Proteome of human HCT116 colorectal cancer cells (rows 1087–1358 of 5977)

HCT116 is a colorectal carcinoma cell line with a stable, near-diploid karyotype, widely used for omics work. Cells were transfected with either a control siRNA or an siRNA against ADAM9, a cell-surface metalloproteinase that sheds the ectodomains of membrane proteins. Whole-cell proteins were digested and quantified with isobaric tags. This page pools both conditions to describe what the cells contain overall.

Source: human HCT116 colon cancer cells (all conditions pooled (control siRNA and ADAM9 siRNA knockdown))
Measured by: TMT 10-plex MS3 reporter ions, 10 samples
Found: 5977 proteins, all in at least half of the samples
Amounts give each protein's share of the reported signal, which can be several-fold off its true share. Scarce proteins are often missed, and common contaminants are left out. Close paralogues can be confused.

rank,gene,name,share (ppm)
1087,TIAL1,Nucleolysin TIAR,180
1088,VPS29,Vacuolar protein sorting-associated protein 29,180
1089,DDX42,ATP-dependent RNA helicase DDX42,180
1090,MOB1B,MOB kinase activator 1B,180
1091,COPE,Coatomer subunit epsilon,180
1092,TPP2,Tripeptidyl-peptidase 2,180
1093,RAB14,Ras-related protein Rab-14,180
1094,GOLGB1,Golgin subfamily B member 1,180
1095,RNF40,E3 ubiquitin-protein ligase BRE1B,180
1096,SCFD1,Sec1 family domain-containing protein 1,180
1097,NAXE,NAD(P)H-hydrate epimerase,180
1098,BYSL,Bystin,180
1099,RNMT,mRNA cap guanine-N(7) methyltransferase,180
1100,CCDC6,CCDC6 protein,180
1101,UQCRC1,"Cytochrome b-c1 complex subunit 1, mitochondrial",180
1102,CRYZ,Quinone oxidoreductase,180
1103,G3BP2,Ras GTPase-activating protein-binding protein 2,180
1104,PSPC1,Paraspeckle component 1,180
1105,KPNA3,Importin subunit alpha-4,180
1106,WDR36,WD repeat-containing protein 36,170
1107,U2SURP,U2 snRNP-associated SURP motif-containing protein,170
1108,TARDBP,TAR DNA-binding protein 43,170
1109,B4DSQ5,Protein transport protein SEC23,170
1110,SAP18,Histone deacetylase complex subunit SAP18,170
1111,TRMT10C,tRNA methyltransferase 10 homolog C,170
1112,DSP,Desmoplakin,170
1113,CMBL,Carboxymethylenebutenolidase homolog,170
1114,HDGFL2,Hepatoma-derived growth factor-related protein 2,170
1115,CUL2,Cullin-2,170
1116,DTYMK,Thymidylate kinase,170
1117,NOL11,Nucleolar protein 11,170
1118,PSMD8,26S proteasome non-ATPase regulatory subunit 8,170
1119,YLPM1,YLP motif-containing protein 1,170
1120,ALDH2,"Aldehyde dehydrogenase, mitochondrial",170
1121,AP1G1,AP-1 complex subunit gamma-1,170
1122,SMARCC2,SWI/SNF complex subunit SMARCC2,170
1123,ATAD3B,ATPase family AAA domain-containing protein 3B,170
1124,DDX47,Probable ATP-dependent RNA helicase DDX47,170
1125,OTUB1,Ubiquitin thioesterase OTUB1,170
1126,CDV3,Protein CDV3 homolog,170
1127,PFDN1,Prefoldin subunit 1,170
1128,UFL1,E3 UFM1-protein ligase 1,170
1129,CDC73,Parafibromin,170
1130,AP3M1,AP-3 complex subunit mu-1,170
1131,CNP,"2',3'-cyclic-nucleotide 3'-phosphodiesterase",170
1132,POLR2B,DNA-directed RNA polymerase II subunit RPB2,170
1133,PSMB4,Proteasome subunit beta type-4,170
1134,TXNDC17,Thioredoxin domain-containing protein 17,170
1135,HLA-A,"HLA class I histocompatibility antigen, A alpha chain",170
1136,RPS28,Small ribosomal subunit protein eS28,170
1137,PARN,Poly(A)-specific ribonuclease PARN,170
1138,PGLS,6-phosphogluconolactonase,170
1139,HMOX2,Heme oxygenase 2,170
1140,HSPA4L,Heat shock 70 kDa protein 4L,170
1141,PTCD3,Small ribosomal subunit protein mS39,170
1142,S100A10,Protein S100-A10,170
1143,PPP2R5D,Serine/threonine-protein phosphatase 2A 56 kDa regulatory subunit delta isoform,170
1144,RBM17,Splicing factor 45,170
1145,HSD17B12,Very-long-chain 3-oxoacyl-CoA reductase,170
1146,GPHN,Gephyrin,160
1147,PRDX4,Peroxiredoxin-4,160
1148,SBDS,Ribosome maturation protein SBDS,160
1149,PMPCB,Mitochondrial-processing peptidase subunit beta,160
1150,GGCT,Gamma-glutamylcyclotransferase,160
1151,PAF1,RNA polymerase II-associated factor 1 homolog,160
1152,RAP1GDS1,Rap1 GTPase-GDP dissociation stimulator 1,160
1153,SMAP,Small acidic protein,160
1154,RMDN1,Regulator of microtubule dynamics protein 1,160
1155,NDUFV1,"NADH dehydrogenase [ubiquinone] flavoprotein 1, mitochondrial",160
1156,AIP,AH receptor-interacting protein,160
1157,NDUFA9,"NADH dehydrogenase [ubiquinone] 1 alpha subcomplex subunit 9, mitochondrial",160
1158,RAB8A,Ras-related protein Rab-8A,160
1159,NDUFA5,NADH dehydrogenase [ubiquinone] 1 alpha subcomplex subunit 5,160
1160,PRRC2C,Protein PRRC2C,160
1161,CAPNS1,Calpain small subunit 1,160
1162,CD9,CD9 antigen,160
1163,EML4,Echinoderm microtubule-associated protein-like 4,160
1164,VRK1,Serine/threonine-protein kinase VRK1,160
1165,ARPC1B,Actin related protein 2/3 complex subunit 1B,160
1166,CLINT1,Clathrin interactor 1,160
1167,SNRNP40,U5 small nuclear ribonucleoprotein 40 kDa protein,160
1168,GPX1,Glutathione peroxidase 1,160
1169,ARF5,ADP-ribosylation factor 5,160
1170,AHCTF1,Protein ELYS,160
1171,ARPC3,Actin-related protein 2/3 complex subunit 3,160
1172,ARHGEF1,Rho guanine nucleotide exchange factor 1,160
1173,CDH1,Cadherin-1,160
1174,CDK11A,Cyclin-dependent kinase 11A,160
1175,SRSF5,Serine/arginine-rich splicing factor 5,160
1176,MTA2,Metastasis-associated protein MTA2,160
1177,CAPN2,Calpain-2 catalytic subunit,160
1178,EIF2AK2,"Interferon-induced, double-stranded RNA-activated protein kinase",160
1179,LMAN2,Vesicular integral-membrane protein VIP36,160
1180,ALDH3A2,Aldehyde dehydrogenase family 3 member A2,160
1181,SLC12A2,Solute carrier family 12 member 2,160
1182,PPIH,Peptidyl-prolyl cis-trans isomerase H,160
1183,RHOG,Rho-related GTP-binding protein RhoG,160
1184,UQCRB,Cytochrome b-c1 complex subunit 7,160
1185,PSMA2,Proteasome subunit alpha type-2,160
1186,SERPINB6,Serpin B6,160
1187,FAM120A,Constitutive coactivator of PPAR-gamma-like protein 1,160
1188,CAPZA2,F-actin-capping protein subunit alpha-2,160
1189,USP39,Ubiquitin carboxyl-terminal hydrolase 39,160
1190,BMS1,Ribosome biogenesis protein BMS1 homolog,160
1191,DIMT1,Dimethyladenosine transferase,160
1192,DYNLL1,"Dynein light chain 1, cytoplasmic",160
1193,POLDIP3,Polymerase delta-interacting protein 3,160
1194,PTPN11,Tyrosine-protein phosphatase non-receptor type 11,160
1195,SON,Protein SON,160
1196,CWF19L1,CWF19-like protein 1,160
1197,PSMD5,26S proteasome non-ATPase regulatory subunit 5,160
1198,USP14,Ubiquitin carboxyl-terminal hydrolase 14,160
1199,BLVRB,Flavin reductase (NADPH),160
1200,VTA1,Vacuolar protein sorting-associated protein VTA1 homolog,160
1201,STXBP2,Syntaxin-binding protein 2,160
1202,TBRG4,FAST kinase domain-containing protein 4,160
1203,UMPS,Uridine 5'-monophosphate synthase,160
1204,MRPL9,Large ribosomal subunit protein bL9m,160
1205,SLC2A1,"Solute carrier family 2, facilitated glucose transporter member 1",160
1206,DIS3,Exosome complex exonuclease RRP44,150
1207,PPP1R12A,Protein phosphatase 1 regulatory subunit 12A,150
1208,VASP,Vasodilator-stimulated phosphoprotein,150
1209,IDH3A,"Isocitrate dehydrogenase [NAD] subunit alpha, mitochondrial",150
1210,SRSF11,Serine/arginine-rich splicing factor 11,150
1211,LARP4B,La-related protein 4B,150
1212,SLIRP,"SRA stem-loop-interacting RNA-binding protein, mitochondrial",150
1213,CUL3,Cullin-3,150
1214,COLGALT1,Procollagen galactosyltransferase 1,150
1215,UQCRFS1/UQCRFS1P1,"Cytochrome b-c1 complex subunit Rieske, mitochondrial",150
1216,ERLIN2,Erlin-2,150
1217,PWP2,Periodic tryptophan protein 2 homolog,150
1218,ADRM1,Proteasomal ubiquitin receptor ADRM1,150
1219,TSNAX,Translin-associated protein X,150
1220,ATP6V1C1,V-type proton ATPase subunit C 1,150
1221,IPO9,Importin-9,150
1222,PMM2,Phosphomannomutase 2,150
1223,RBM26,RNA-binding protein 26,150
1224,TBL3,Transducin beta-like protein 3,150
1225,BOLA2,BolA-like protein 2,150
1226,NENF,Neudesin,150
1227,MAP2K1,Dual specificity mitogen-activated protein kinase kinase 1,150
1228,TWF1,Twinfilin-1,150
1229,AGK,"Acylglycerol kinase, mitochondrial",150
1230,NDUFA13,NADH dehydrogenase [ubiquinone] 1 alpha subcomplex subunit 13,150
1231,DDX54,ATP-dependent RNA helicase DDX54,150
1232,AK1,Adenylate kinase isoenzyme 1,150
1233,WDR12,Ribosome biogenesis protein WDR12,150
1234,CHMP4B,Charged multivesicular body protein 4b,150
1235,SUPT5H,Transcription elongation factor SPT5,150
1236,TSR1,Pre-rRNA-processing protein TSR1 homolog,150
1237,COX6C,Cytochrome c oxidase subunit 6C,150
1238,STT3B,Dolichyl-diphosphooligosaccharide--protein glycosyltransferase subunit STT3B,150
1239,NCKAP1,Nck-associated protein 1,150
1240,KRR1,KRR1 small subunit processome component homolog,150
1241,ATP6V0D1,V-type proton ATPase subunit d 1,150
1242,PEX14,Peroxisomal membrane protein PEX14,150
1243,RPL22L1,Ribosomal protein eL22-like,150
1244,RAB1B/RAB1C,Ras-related protein Rab-1B,150
1245,MRPL49,Large ribosomal subunit protein mL49,150
1246,HBS1L,HBS1-like protein,150
1247,SNX3,Sorting nexin-3,150
1248,DNAJB4,DnaJ homolog subfamily B member 4,150
1249,DSTN,Destrin,150
1250,GNB1,Guanine nucleotide-binding protein G(I)/G(S)/G(T) subunit beta-1,150
1251,DCPS,m7GpppX diphosphatase,150
1252,HINT1,Adenosine 5'-monophosphoramidase HINT1,150
1253,CSTB,Cystatin-B,150
1254,HSP90AB2P,Putative heat shock protein HSP 90-beta 2,150
1255,NOP14,Nucleolar protein 14,140
1256,ITPA,Inosine triphosphate pyrophosphatase,140
1257,H1-2,Histone H1.2,140
1258,UBE2L3/UBE2L5,Ubiquitin-conjugating enzyme E2 L3,140
1259,CISD1,CDGSH iron-sulfur domain-containing protein 1,140
1260,NEMF,Ribosome quality control complex subunit NEMF,140
1261,HADH,"Hydroxyacyl-coenzyme A dehydrogenase, mitochondrial",140
1262,LACTB2,Endoribonuclease LACTB2,140
1263,SRI,Sorcin,140
1264,PLOD1,"Procollagen-lysine,2-oxoglutarate 5-dioxygenase 1",140
1265,DENR,Density-regulated protein,140
1266,NOSIP,Nitric oxide synthase-interacting protein,140
1267,AP3S1,AP-3 complex subunit sigma-1,140
1268,PSAP,Prosaposin,140
1269,SNX5,Sorting nexin-5,140
1270,SLC7A5,Large neutral amino acids transporter small subunit 1,140
1271,MDN1,Midasin,140
1272,PKP3,Plakophilin-3,140
1273,ESYT2,Extended synaptotagmin-2,140
1274,RDH11,Retinol dehydrogenase 11,140
1275,HTATSF1,17S U2 SnRNP complex component HTATSF1,140
1276,GFM1,"Elongation factor G, mitochondrial",140
1277,PABPN1,Polyadenylate-binding protein 2,140
1278,CMPK1,UMP-CMP kinase,140
1279,CNN3,Calponin-3,140
1280,MRPL39,Large ribosomal subunit protein mL39,140
1281,GAA,Lysosomal alpha-glucosidase,140
1282,SDF4,45 kDa calcium-binding protein,140
1283,IDH3B,"Isocitrate dehydrogenase [NAD] subunit beta, mitochondrial",140
1284,POP1,Ribonucleases P/MRP protein subunit POP1,140
1285,SMARCA4,SWI/SNF-related matrix-associated actin-dependent regulator of chromatin subfamily A member 4,140
1286,ADK,Adenosine kinase,140
1287,BAIAP2,BAR/IMD domain-containing adapter protein 2,140
1288,TUBA4A,Tubulin alpha-4A chain,140
1289,STK24,Serine/threonine-protein kinase 24,140
1290,HIBADH,"3-hydroxyisobutyrate dehydrogenase, mitochondrial",140
1291,ERI1,3'-5' exoribonuclease 1,140
1292,POMP,Proteasome maturation protein,140
1293,CPT1A,"Carnitine O-palmitoyltransferase 1, liver isoform",140
1294,CSNK1A1,Casein kinase I isoform alpha,140
1295,NDUFV2,"NADH dehydrogenase [ubiquinone] flavoprotein 2, mitochondrial",140
1296,NUP50,Nuclear pore complex protein Nup50,140
1297,HINT2,Adenosine 5'-monophosphoramidase HINT2,140
1298,QDPR,Dihydropteridine reductase,140
1299,MIA3,Transport and Golgi organization protein 1 homolog,140
1300,MSH6,DNA mismatch repair protein Msh6,140
1301,SFXN1,Sideroflexin-1,140
1302,REXO2,"Oligoribonuclease, mitochondrial",140
1303,B4DUT2,Protein KRI1 homolog,140
1304,ITGA6,Integrin alpha-6,140
1305,ASMTL,Probable bifunctional dTTP/UTP pyrophosphatase/methyltransferase protein,140
1306,GTF2F2,General transcription factor IIF subunit 2,140
1307,CIAPIN1,Anamorsin,140
1308,CA2,Carbonic anhydrase 2,140
1309,RAB35,Ras-related protein Rab-35,140
1310,COPZ1,Coatomer subunit zeta-1,140
1311,GGH,Gamma-glutamyl hydrolase,140
1312,HPCAL1/HPCA,Hippocalcin-like protein 1,140
1313,CDCP1,CUB domain-containing protein 1,140
1314,MRPS5,Small ribosomal subunit protein uS5m,140
1315,PGM3,Phosphoacetylglucosamine mutase,140
1316,ERP44,Endoplasmic reticulum resident protein 44,140
1317,EIF6,Eukaryotic translation initiation factor 6,140
1318,NUCB1,Nucleobindin-1,140
1319,BAG2,BAG family molecular chaperone regulator 2,140
1320,MRPL37,Large ribosomal subunit protein mL37,140
1321,VAMP2,Vesicle-associated membrane protein 2,140
1322,MAGOH,Protein mago nashi homolog,140
1323,PPP4R3A,Serine/threonine-protein phosphatase 4 regulatory subunit 3A,140
1324,MGST1,Microsomal glutathione S-transferase 1,140
1325,PAPOLA,Poly(A) polymerase alpha,140
1326,MDC1,Mediator of DNA damage checkpoint protein 1,140
1327,PSMB2,Proteasome subunit beta type-2,140
1328,DDX52,Probable ATP-dependent RNA helicase DDX52,140
1329,PUS7,Pseudouridylate synthase 7 homolog,140
1330,PARVA,Alpha-parvin,140
1331,TSG101,Tumor susceptibility gene 101 protein,130
1332,RBM12,RNA-binding protein 12,130
1333,EML2,Echinoderm microtubule-associated protein-like 2,130
1334,SGPL1,Sphingosine-1-phosphate lyase 1,130
1335,GBE1,"1,4-alpha-glucan-branching enzyme",130
1336,ABCF3,ATP-binding cassette sub-family F member 3,130
1337,P4HA1,Prolyl 4-hydroxylase subunit alpha-1,130
1338,PYM1,Partner of Y14 and mago,130
1339,PUM1,Pumilio homolog 1,130
1340,SLK,STE20-like serine/threonine-protein kinase,130
1341,MAP1S,Microtubule-associated protein 1S,130
1342,SRM,Spermidine synthase,130
1343,HTATIP2,Protein HTATIP2,130
1344,EPHX1,Epoxide hydrolase 1,130
1345,ARHGEF2,Rho guanine nucleotide exchange factor 2,130
1346,ATL3,Atlastin-3,130
1347,LGALS3,Galectin-3,130
1348,USP15,Ubiquitin carboxyl-terminal hydrolase 15,130
1349,GNG5,Guanine nucleotide-binding protein G(I)/G(S)/G(O) subunit gamma-5,130
1350,ME1,NADP-dependent malic enzyme,130
1351,HM13,Signal peptide peptidase,130
1352,DPYSL3,Dihydropyrimidinase-related protein 3,130
1353,DYNC1LI2,Cytoplasmic dynein 1 light intermediate chain 2,130
1354,TOMM20,Mitochondrial import receptor subunit TOM20 homolog,130
1355,CEBPZ,CCAAT/enhancer-binding protein zeta,130
1356,SNCG,Gamma-synuclein,130
1357,NIFK,MKI67 FHA domain-interacting nucleolar phosphoprotein,130
1358,SMC4,Structural maintenance of chromosomes protein 4,130